Salt stress and the leaf proteome of a Brassica napus F1 hybrid

Plants of an F1 hybrid between the oilseed rape lines NJ4375 and MB1942 were grown in half-strength Hoagland solution with or without 200 mM NaCl, and their leaves were compared. The hybrid shows heterosis for salt tolerance: it grows better under salt than either parent.

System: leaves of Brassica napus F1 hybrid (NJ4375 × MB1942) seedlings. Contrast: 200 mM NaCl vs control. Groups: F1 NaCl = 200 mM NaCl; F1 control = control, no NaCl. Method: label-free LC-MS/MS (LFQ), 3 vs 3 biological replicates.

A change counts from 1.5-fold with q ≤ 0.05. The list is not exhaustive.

Of 619 proteins compared, 14 were higher and 7 lower in “F1 NaCl” than in “F1 control”.

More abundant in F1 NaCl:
id,description,factor,replicates agreeing,q
A0A078EDI6,Tubulin beta-3 chain,23x,3/3,0.02
A0A078CW69,Porphobilinogen deaminase,22x,3/3,0.007
A0A078E618,Glycerate dehydrogenase HPR,20x,3/3,0.05
A0A078GT97,EMBRYO DEFECTIVE 3147,19x,2/2,0.01
A0A078HLB8,Plastid transcriptionally active 17,14x,3/3,0.02
A0A078CB24,Glutathione S-transferase L2,13x,2/2,0.02
A0A078H525,Coproporphyrinogen-III oxidase 1,13x,3/3,0.02
A0A078GIL3,26S proteasome regulatory subunit 10B homolog A,12x,3/3,0.02
A0A078IH81,Uncharacterized protein,9.6x,3/3,0.05
A0A078F2D4,Monothiol glutaredoxin-S14(AtGRXcp) (AtGrxS14),8.6x,3/3,0.04
A0A078FUA5,20 kDa chaperonin,7.4x,3/3,0.03
Q05767,Acetolactate synthase(EC 2.2.1.6),6x,2/2,0.05
A0A078HGM9,Elongation factor P (EF-P) family protein (Putative elongation factor P,4.7x,3/3,0.05
A0A078CMX2,Cell division protein FtsZ homolog 2-2,4.3x,3/3,0.05

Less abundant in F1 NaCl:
id,name,factor,replicates agreeing,q
A0A078FUJ1,Probable plastid-lipid-associated protein 1,38x,2/2,0.02
A0A078DRN6,17.6 kDa class II heat shock protein,29x,2/2,0.007
Q43395,Cysteine protease inhibitor WSCP (AtWSCP),19x,3/3,0.01
A0A078GP33,Chaperone protein ClpB3(ATP-dependent Clp protease ATP-binding subunit ClpB homolog 3),14x,3/3,0.02
A0A078EEA8,Probable carotenoid cleavage dioxygenase 4,11x,3/3,0.02
A0A078FAG6,Peptidyl-prolyl cis-trans isomerase CYP20-3,7x,3/3,0.05
A0A078J995,Mitochondrial outer membrane protein porin 3,6.6x,3/3,0.02

Two tetrapyrrole-pathway enzymes, porphobilinogen deaminase and coproporphyrinogen-III oxidase, are higher under salt, which fits maintained chlorophyll synthesis in the hybrid. Hydroxypyruvate reductase (HPR) of photorespiration also rises. The chloroplast chaperone ClpB3 and a small heat shock protein fall. Very large folds in label-free data often come from proteins near the detection limit in one condition.